# Car9 – Carbonic anhydrase 9 (Predicted), isoform CRA_a, Rattus norvegicus [F7FL00]

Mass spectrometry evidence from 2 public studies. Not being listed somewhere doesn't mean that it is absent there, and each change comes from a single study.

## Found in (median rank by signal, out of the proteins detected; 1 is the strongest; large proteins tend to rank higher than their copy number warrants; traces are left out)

- bone marrow mesenchymal stromal cells; #3000 of 7300 (1 study)

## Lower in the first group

- membrane-enriched fraction of rat L6 myoblast cell line differentiated into myotubes | 1 day of differentiation vs undifferentiated myoblasts | 1.4-fold (n=3)
- membrane-enriched fraction of rat L6 myoblast cell line differentiated into myotubes | 3 days of differentiation vs undifferentiated myoblasts | 1.7-fold (n=3)
- membrane-enriched fraction of rat L6 myoblast cell line differentiated into myotubes | 7-day myotubes vs undifferentiated myoblasts | 2.7-fold (n=3)